Title: CG5477 (GH01011p) in Drosophila melanogaster

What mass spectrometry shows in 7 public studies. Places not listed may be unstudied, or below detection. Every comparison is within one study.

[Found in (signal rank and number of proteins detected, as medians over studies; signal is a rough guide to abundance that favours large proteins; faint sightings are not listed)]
  S2R+ cells [rank 230 of 4200 (1 study)]
  S2 cells (Drosophila melanogaster with Cricket paralysis virus) [rank 440 of 1400 (1 study)]
  S2 cells [rank 460 of 1400 (1 study)]
  prepupa [rank 1100 of 6900 (1 study)]
  larva [rank 1400 of 5000 (1 study)]
  head [rank 3500 of 5300 (1 study)]

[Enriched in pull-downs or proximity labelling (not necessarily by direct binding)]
  oligo-dT polyA+ RNA pull-downs from Drosophila S2 cells | UV crosslinked vs non-crosslinked | 3.8-fold (n=3)
  anti-Myc pull-downs from Drosophila S2R+ cells | Myc-Mkrn1 pull-down vs Myc-GFP pull-down | 13-fold (n=3, technical repeats)
  anti-HA pull-downs from wing imaginal discs of third-instar Drosophila melanogaster larvae | SmD3::HA pull-down vs no-tag control | 4.2-fold (n=4)